**Macaca fascicularis ATL1 – Atlastin-1**

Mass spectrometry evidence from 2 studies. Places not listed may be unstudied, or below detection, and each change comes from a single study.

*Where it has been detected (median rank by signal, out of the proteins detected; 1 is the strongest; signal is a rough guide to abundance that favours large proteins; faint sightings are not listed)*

  cerebral cortex; no. 260 of 5300 (1 study)
  spinal cord; no. 420 of 5200 (1 study)

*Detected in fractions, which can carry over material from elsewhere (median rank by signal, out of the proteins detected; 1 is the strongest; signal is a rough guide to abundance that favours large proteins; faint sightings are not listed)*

  cerebral cortex, synaptosomes; no. 720 of 7900 (1 study)